== Helicobacter pylori rplU (Large ribosomal subunit protein bL21) ==

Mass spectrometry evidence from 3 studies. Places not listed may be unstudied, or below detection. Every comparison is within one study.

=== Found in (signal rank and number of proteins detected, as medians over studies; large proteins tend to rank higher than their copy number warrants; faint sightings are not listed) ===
- cultured cells  rank 140 of 1100 (3 studies, 32 to 290)

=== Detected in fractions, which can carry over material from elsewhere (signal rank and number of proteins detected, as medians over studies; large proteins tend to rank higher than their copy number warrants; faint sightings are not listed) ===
- cultured cells, shaving supernatant  rank 120 of 800 (1 study)

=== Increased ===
- trypsin shaving vs no trypsin, 10 min, unfixed cells — shaving supernatant of live Helicobacter pylori strain J99 cells — 2.9x (n=4)
- trypsin shaving vs no trypsin, 20 min, unfixed cells — shaving supernatant of live Helicobacter pylori strain J99 cells — 4.7x (n=4)
- trypsin shaving vs no trypsin, 30 min, unfixed cells — shaving supernatant of live Helicobacter pylori strain J99 cells — 4.6x (n=4)
- trypsin shaving vs no trypsin, 10 min, PFA-fixed cells — shaving supernatant of live Helicobacter pylori strain J99 cells — 1.6x (n=4)
- trypsin shaving vs no trypsin, 30 min, PFA-fixed cells — shaving supernatant of live Helicobacter pylori strain J99 cells — 1.7x (n=4)